COX6B1, COX6B1 HumanOrth in Sus scrofa [A0A4X1TG97]

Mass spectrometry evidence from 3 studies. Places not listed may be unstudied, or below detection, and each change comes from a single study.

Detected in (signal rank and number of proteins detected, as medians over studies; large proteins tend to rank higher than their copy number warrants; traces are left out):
• pancreas: no. 170 of 6000 (1 study)
• peripheral blood mononuclear cells: no. 790 of 2800 (1 study)

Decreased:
• skeletal muscle (tibialis cranialis) of 3.5-month-old pigs; Duchenne muscular dystrophy model (DMD exon 52 deletion) vs wild type: 2.6× (n=3)